**LOC106563593 – H(+)-transporting two-sector ATPase, Salmo salar**

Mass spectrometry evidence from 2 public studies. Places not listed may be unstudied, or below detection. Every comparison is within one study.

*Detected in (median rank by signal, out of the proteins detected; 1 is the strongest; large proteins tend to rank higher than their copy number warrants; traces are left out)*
* cerebellum: no. 100 of 9300 (1 study)
* telencephalon: no. 140 of 9700 (1 study)
* optic tectum: no. 170 of 9400 (1 study)
* pituitary gland: no. 180 of 9400 (1 study)
* medulla oblongata: no. 190 of 9100 (1 study)
* skin mucus: no. 390 of 860 (1 study)